LOC396781 (IgG heavy chain precursor), Sus scrofa [NP_998993.1]

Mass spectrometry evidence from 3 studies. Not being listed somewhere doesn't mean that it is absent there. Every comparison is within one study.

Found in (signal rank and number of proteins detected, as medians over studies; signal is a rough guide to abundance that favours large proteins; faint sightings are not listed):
* lung upper lobe — rank 13 of 2900 (1 study)
* lung lower lobe — rank 26 of 3200 (1 study)
* lung — rank 54 of 2400 (1 study)
* heart left ventricle — rank 88 of 1300 (1 study)
* airway leukocytes — rank 1300 of 2400 (1 study)